Endoplasmic reticulum transmembrane protein (At5g42570) in Arabidopsis thaliana

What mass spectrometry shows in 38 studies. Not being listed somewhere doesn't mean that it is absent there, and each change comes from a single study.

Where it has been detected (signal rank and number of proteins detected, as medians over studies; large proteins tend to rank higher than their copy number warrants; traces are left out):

- leaf trichomes — no. 41 of 940 (1 study)
- seed — no. 620 of 4400 (2 studies, 510 to 720)
- root — no. 760 of 6600 (5 studies, 440 to 2300)
- dry seed — no. 520 of 2800 (1 study)
- cell suspension culture — no. 750 of 4800 (1 study)
- cultured cells — no. 700 of 3500 (3 studies, 590 to 1600)
- embryo — no. 690 of 1900 (1 study)
- shoot — no. 1800 of 6100 (2 studies, 970 to 2600)
- whole plant — no. 1800 of 4600 (5 studies, 990 to 3300)
- leaf epidermis (Arabidopsis thaliana with Fusarium graminearum) — no. 1700 of 3600 (1 study)
- leaf — no. 1500 of 2600 (5 studies, 660 to 2600)
- leaf epidermis — no. 1800 of 3700 (1 study)
- seedling — no. 2000 of 4300 (7 studies, 820 to 4600)
- rosette — no. 3100 of 4600 (2 studies, 2300 to 3900)

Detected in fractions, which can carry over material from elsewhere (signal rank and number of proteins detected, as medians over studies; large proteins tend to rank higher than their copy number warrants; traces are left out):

- seed, polysomes — no. 180 of 5300 (1 study)
- seed, monosomes — no. 520 of 6300 (1 study)
- inflorescence, nuclei-enriched extract — no. 610 of 3200 (1 study)
- root, plasma membrane — no. 1100 of 4800 (1 study)
- chloroplasts — no. 1100 of 3700 (1 study)

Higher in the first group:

- Cvi-0 vs Col-0, imbibed seeds, monosomal fraction [seeds of Arabidopsis thaliana accession Cvi-0 vs seeds of Arabidopsis thaliana accession Col-0]: 3× (n=3)

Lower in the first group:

- imbibed (48 h) vs after-ripened seeds, monosomal fraction [seeds of Arabidopsis thaliana accession Col-0]: 3.9× (n=3)
- carbon starvation vs control with carbon [Arabidopsis thaliana Col-0 plants]: 1.7× (n=4)

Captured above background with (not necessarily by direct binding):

- CASP1-TurboID vs cytosolic TurboID [streptavidin pull-downs from roots of Arabidopsis thaliana seedlings fed biotin]: 33× (n=3)
- CASP1-TurboID vs plasma membrane TurboID (SYP122) [streptavidin pull-downs from roots of Arabidopsis thaliana seedlings fed biotin]: 24× (n=3)

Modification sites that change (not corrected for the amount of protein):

- K135 ubiquitination (K-ε-GG) (AT5G42570): dexamethasone (10 µM, 6 h, VND7 induction) vs mock, in VND7-VP16-GR line [10-day-old Arabidopsis thaliana seedlings]: 2.2× higher (n=4)